## Macaca fascicularis QtsA-19327, Histone H4 [Q4R362]

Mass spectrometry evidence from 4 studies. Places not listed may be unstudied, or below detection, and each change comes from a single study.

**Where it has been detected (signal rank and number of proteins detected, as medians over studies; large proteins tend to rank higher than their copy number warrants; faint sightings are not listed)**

- spinal cord — rank 63 of 5200 (1 study)
- liver — rank 68 of 4300 (1 study)
- cerebral cortex — rank 86 of 5300 (1 study)
- sperm — rank 520 of 1500 (1 study)

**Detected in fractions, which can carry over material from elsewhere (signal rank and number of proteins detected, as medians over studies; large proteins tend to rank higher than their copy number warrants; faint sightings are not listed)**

- cerebral cortex, synaptosomes — rank 400 of 7900 (1 study)